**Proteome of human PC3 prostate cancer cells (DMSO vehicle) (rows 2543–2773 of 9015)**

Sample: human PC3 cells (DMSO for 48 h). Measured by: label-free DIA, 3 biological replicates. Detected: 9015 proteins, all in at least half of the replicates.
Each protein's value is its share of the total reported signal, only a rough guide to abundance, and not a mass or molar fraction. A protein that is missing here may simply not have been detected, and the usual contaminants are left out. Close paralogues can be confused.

symbol	protein name	abundance (ppm)
BROX	BRO1 domain-containing protein BROX	65
RWDD4	RWD domain-containing protein 4	65
ZFTRAF1	Zinc finger TRAF-type-containing protein 1	65
NCK1	SH2/SH3 adapter protein NCK1	65
MCCC2	Methylcrotonoyl-CoA carboxylase beta chain, mitochondrial	65
AGL	Glycogen debranching enzyme	64
STAM2	Signal transducing adapter molecule 2	64
ARMC1	Armadillo repeat-containing protein 1	64
PPP1R12A	Protein phosphatase 1 regulatory subunit 12A	64
MPG	DNA-3-methyladenine glycosylase	64
NDUFAF7	Protein arginine methyltransferase NDUFAF7, mitochondrial	64
FAM120B	Constitutive coactivator of peroxisome proliferator-activated receptor gamma	64
REEP5	Receptor expression-enhancing protein 5	64
MT-ATP8	ATP synthase F(0) complex subunit 8	64
NCSTN	Nicastrin	64
ARF5	ADP-ribosylation factor 5	64
NDC80	Kinetochore protein NDC80 homolog	64
PALS1	Protein PALS1	64
MCMBP	Mini-chromosome maintenance complex-binding protein	64
ACP2	Lysosomal acid phosphatase	64
ENAH	Protein enabled homolog	64
SPTLC1	Serine palmitoyltransferase 1	64
CUL5	Cullin-5	64
RCN2	Reticulocalbin-2	64
MRPS16	Small ribosomal subunit protein bS16m	64
SSBP1	Single-stranded DNA-binding protein, mitochondrial	64
WASF2	Actin-binding protein WASF2	64
HGS	Hepatocyte growth factor-regulated tyrosine kinase substrate	64
NCOA5	Nuclear receptor coactivator 5	64
DDX10	Probable ATP-dependent RNA helicase DDX10	64
MLPH	Melanophilin	64
RDH14	Retinol dehydrogenase 14	64
ADD1	Alpha-adducin	64
WTAP	Pre-mRNA-splicing regulator WTAP	64
FAM136A	Protein FAM136A	63
HSD17B7	3-keto-steroid reductase/17-beta-hydroxysteroid dehydrogenase 7	63
DCK	Deoxycytidine kinase	63
VRK3	Serine/threonine-protein kinase VRK3	63
LIG3	DNA ligase 3	63
LARP4	La-related protein 4	63
HSD17B11	Estradiol 17-beta-dehydrogenase 11	63
RTCA	RNA 3'-terminal phosphate cyclase	63
EML4	Echinoderm microtubule-associated protein-like 4	63
TEX10	Testis-expressed protein 10	63
NUDT2	Bis(5'-nucleosyl)-tetraphosphatase [asymmetrical]	63
VPS16	Vacuolar protein sorting-associated protein 16 homolog	63
TDP1	Tyrosyl-DNA phosphodiesterase 1	63
GNL1	Guanine nucleotide-binding protein-like 1	63
GLG1	Golgi apparatus protein 1	63
MICAL2	[F-actin]-monooxygenase MICAL2	63
HCLS1	Hematopoietic lineage cell-specific protein	63
TUBGCP4	Gamma-tubulin complex component 4	63
NUDT3	Diphosphoinositol polyphosphate phosphohydrolase 1	63
THYN1	Thymocyte nuclear protein 1	63
TRNT1	CCA tRNA nucleotidyltransferase 1, mitochondrial	63
POLR2H	DNA-directed RNA polymerases I, II, and III subunit RPABC3	63
TFB1M	Dimethyladenosine transferase 1, mitochondrial	63
B3GAT3	Galactosylgalactosylxylosylprotein 3-beta-glucuronosyltransferase 3	63
MKI67	Proliferation marker protein Ki-67	63
SCFD1	Sec1 family domain-containing protein 1	63
MAP1S	Microtubule-associated protein 1S	63
CWF19L1	CWF19-like protein 1	63
BCKDHB	2-oxoisovalerate dehydrogenase subunit beta, mitochondrial	63
SLK	STE20-like serine/threonine-protein kinase	63
PTCD3	Small ribosomal subunit protein mS39	63
KDM2A	Lysine-specific demethylase 2A	63
USP15	Ubiquitin carboxyl-terminal hydrolase 15	63
FIS1	Mitochondrial fission 1 protein	63
MTCL1	Microtubule cross-linking factor 1	63
BUD13	BUD13 homolog	62
MPDU1	Mannose-P-dolichol utilization defect 1 protein	62
COIL	Coilin	62
KIF1A	Kinesin-like protein KIF1A	62
CLPB	Mitochondrial disaggregase	62
HECTD3	E3 ubiquitin-protein ligase HECTD3	62
ZC3H11A	Zinc finger CCCH domain-containing protein 11A	62
PIP5K1A	Phosphatidylinositol 4-phosphate 5-kinase type-1 alpha	62
WDR4	tRNA (guanine-N(7)-)-methyltransferase non-catalytic subunit WDR4	62
UBR1	E3 ubiquitin-protein ligase UBR1	62
ELP1	Elongator complex protein 1	62
VPS39	Vam6/Vps39-like protein	62
SLC25A16	Solute carrier family 25 member 16	62
PRNP	Major prion protein	62
PRXL2B	Prostamide/prostaglandin F synthase	62
FTSJ1	tRNA (cytidine(32)/guanosine(34)-2'-O)-methyltransferase	62
CERS2	Ceramide synthase 2	62
CDA	Cytidine deaminase	62
TMEM205	Transmembrane protein 205	62
NDUFAF4	NADH dehydrogenase [ubiquinone] 1 alpha subcomplex assembly factor 4	62
PRKCI	Protein kinase C iota type	62
NT5DC3	5'-nucleotidase domain-containing protein 3	62
RBM4	RNA-binding protein 4	62
WASHC4	WASH complex subunit 4	62
SRXN1	Sulfiredoxin-1	62
OSBPL8	Oxysterol-binding protein-related protein 8	62
PYCARD	Apoptosis-associated speck-like protein containing a CARD	62
TOM1	Target of Myb1 membrane trafficking protein	62
C2CD2	C2 domain-containing protein 2	62
SCO1	Protein SCO1 homolog, mitochondrial	62
AGPAT2	1-acyl-sn-glycerol-3-phosphate acyltransferase beta	62
SLC20A1	Sodium-dependent phosphate transporter 1	62
DNAJC2	DnaJ homolog subfamily C member 2	62
SUCLA2	Succinate--CoA ligase [ADP-forming] subunit beta, mitochondrial	61
OCRL	Inositol polyphosphate 5-phosphatase OCRL	61
TMEM161A	Transmembrane protein 161A	61
GALM	Galactose mutarotase	61
ITGB5	Integrin beta-5	61
SCPEP1	Retinoid-inducible serine carboxypeptidase	61
USP9Y	Ubiquitin carboxyl-terminal hydrolase 9Y	61
CPD	Carboxypeptidase D	61
MFSD10	Major facilitator superfamily domain-containing protein 10	61
IPO11	Importin-11	61
GSDME	Gasdermin-E	61
USP8	Ubiquitin carboxyl-terminal hydrolase 8	61
ATP6V1H	V-type proton ATPase subunit H	61
CASP3	Caspase-3	61
COA4	Cytochrome c oxidase assembly factor 4 homolog, mitochondrial	61
AAK1	AP2-associated protein kinase 1	61
GNE	Bifunctional UDP-N-acetylglucosamine 2-epimerase/N-acetylmannosamine kinase	61
ECSIT	Evolutionarily conserved signaling intermediate in Toll pathway, mitochondrial	61
ANKZF1	tRNA endonuclease ANKZF1	61
SKIC8	Superkiller complex protein 8	61
NRF1	Nuclear respiratory factor 1	61
RALGAPB	Ral GTPase-activating protein subunit beta	61
ORC5	Origin recognition complex subunit 5	61
HAS3	Hyaluronan synthase 3	61
PTRH2	Peptidyl-tRNA hydrolase 2, mitochondrial	61
UBASH3B	Ubiquitin-associated and SH3 domain-containing protein B	61
SERPINB7	Serpin B7	61
PITPNC1	Cytoplasmic phosphatidylinositol transfer protein 1	61
TMEM87A	Transmembrane protein 87A	61
CCDC51	Mitochondrial potassium channel	61
VMP1	Vacuole membrane protein 1	61
TPR	Nucleoprotein TPR	61
TMED5	Transmembrane emp24 domain-containing protein 5	60
OSBPL2	Oxysterol-binding protein-related protein 2	60
SLC25A20	Mitochondrial carnitine/acylcarnitine carrier protein	60
AGRN	Agrin	60
MTA1	Metastasis-associated protein MTA1	60
ZC3H14	Zinc finger CCCH domain-containing protein 14	60
PAM	Peptidyl-glycine alpha-amidating monooxygenase	60
COL13A1	Collagen alpha-1(XIII) chain	60
NHERF1	Na(+)/H(+) exchange regulatory cofactor NHE-RF1	60
TSFM	Elongation factor Ts, mitochondrial	60
UBE2A	Ubiquitin-conjugating enzyme E2 A	60
SPRYD7	SPRY domain-containing protein 7	60
AARSD1	Alanyl-tRNA editing protein Aarsd1	60
RPS29	Small ribosomal subunit protein uS14	60
ORC3	Origin recognition complex subunit 3	60
COG5	Conserved oligomeric Golgi complex subunit 5	60
MT-ND1	NADH-ubiquinone oxidoreductase chain 1	60
MAPRE3	Microtubule-associated protein RP/EB family member 3	60
LAMA4	Laminin subunit alpha-4	60
CNOT9	CCR4-NOT transcription complex subunit 9	60
RFC1	Replication factor C subunit 1	60
TRAPPC8	Trafficking protein particle complex subunit 8	60
CISD2	CDGSH iron-sulfur domain-containing protein 2	60
RFC3	Replication factor C subunit 3	60
IFI35	Interferon-induced 35 kDa protein	60
RAI14	Ankycorbin	59
NKIRAS2	NF-kappa-B inhibitor-interacting Ras-like protein 2	59
FXR2	RNA-binding protein FXR2	59
TRIP10	Cdc42-interacting protein 4	59
MRPS5	Small ribosomal subunit protein uS5m	59
SMAD3	Mothers against decapentaplegic homolog 3	59
INTS14	Integrator complex subunit 14	59
GDAP2	Ganglioside-induced differentiation-associated protein 2	59
MET	Hepatocyte growth factor receptor	59
EPS15L1	Epidermal growth factor receptor substrate 15-like 1	59
SORBS3	Vinexin	59
JAGN1	Protein jagunal homolog 1	59
DAG1	Dystroglycan 1	59
APIP	Methylthioribulose-1-phosphate dehydratase	59
COPS7B	COP9 signalosome complex subunit 7b	59
ACADS	Short-chain specific acyl-CoA dehydrogenase, mitochondrial	59
LUC7L3	Luc7-like protein 3	59
MRPS34	Small ribosomal subunit protein mS34	59
ECHDC1	Ethylmalonyl-CoA decarboxylase	59
STX5	Syntaxin-5	59
BID	BH3-interacting domain death agonist	59
NUBPL	Iron-sulfur cluster transfer protein NUBPL	59
CETN2	Centrin-2	59
AHCTF1	Protein ELYS	59
ABCC1	Multidrug resistance-associated protein 1	59
DNM1	Dynamin-1	59
UPP1	Uridine phosphorylase 1	58
BAG3	BAG family molecular chaperone regulator 3	58
HNRNPLL	Heterogeneous nuclear ribonucleoprotein L-like	58
TDRKH	Tudor and KH domain-containing protein	58
CZIB	CXXC motif containing zinc binding protein	58
DNAJB4	DnaJ homolog subfamily B member 4	58
MVB12A	Multivesicular body subunit 12A	58
NOB1	RNA-binding protein NOB1	58
XAB2	Pre-mRNA-splicing factor SYF1	58
HOXB13	Homeobox protein Hox-B13	58
PEX19	Peroxisomal biogenesis factor 19	58
BPHL	Serine hydrolase BPHL	58
RAF1	RAF proto-oncogene serine/threonine-protein kinase	58
BCAT2	Branched-chain-amino-acid aminotransferase, mitochondrial	58
NEFL	Neurofilament light polypeptide	58
POMGNT2	Protein O-linked-mannose beta-1,4-N-acetylglucosaminyltransferase 2	58
TRMT61A	tRNA (adenine(58)-N(1))-methyltransferase catalytic subunit TRMT61A	58
NENF	Neudesin	58
SCOC	Short coiled-coil protein	58
PREPL	Prolyl endopeptidase-like	58
GCFC2	Intron Large complex component GCFC2	58
TTK	Dual specificity protein kinase TTK	58
PI4KA	Phosphatidylinositol 4-kinase alpha	58
DHX57	Putative ATP-dependent RNA helicase DHX57	58
ECE1	Endothelin-converting enzyme 1	58
MEAK7	MTOR-associated protein MEAK7	58
PACS1	Phosphofurin acidic cluster sorting protein 1	58
PPIL4	Peptidyl-prolyl cis-trans isomerase-like 4	58
GOLGA3	Golgin subfamily A member 3	58
STXBP1	Syntaxin-binding protein 1	58
TTC27	Tetratricopeptide repeat protein 27	58
GCC1	GRIP and coiled-coil domain-containing protein 1	57
PPCS	Phosphopantothenate--cysteine ligase	57
RNF14	E3 ubiquitin-protein ligase RNF14	57
CAP2	Adenylyl cyclase-associated protein 2	57
RANBP9	Ran-binding protein 9	57
SUMF2	Inactive C-alpha-formylglycine-generating enzyme 2	57
CYP20A1	Cytochrome P450 20A1	57
PEX3	Peroxisomal biogenesis factor 3	57
RPRD1A	Regulation of nuclear pre-mRNA domain-containing protein 1A	57
GRK2	Beta-adrenergic receptor kinase 1	57
DHX16	Pre-mRNA-splicing factor ATP-dependent RNA helicase DHX16	57
INTS2	Integrator complex subunit 2	57
SPC25	Kinetochore protein Spc25	57
NUBP1	Cytosolic Fe-S cluster assembly factor NUBP1	57
ERCC2	General transcription and DNA repair factor IIH helicase subunit XPD	57